## Delta-1-pyrroline-5-carboxylate synthase (ALDH18A1), Cavia porcellus

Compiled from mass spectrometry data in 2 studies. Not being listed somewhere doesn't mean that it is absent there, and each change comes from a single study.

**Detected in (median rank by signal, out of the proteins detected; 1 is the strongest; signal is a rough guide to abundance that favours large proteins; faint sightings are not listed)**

sclera; no. 400 of 6100 (1 study)
retina; no. 620 of 6600 (1 study)
choroid; no. 2700 of 6700 (1 study)

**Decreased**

left ventricle free wall of guinea pig hearts; aortic constriction plus isoproterenol heart failure vs sham control: 1.3-fold (n=4)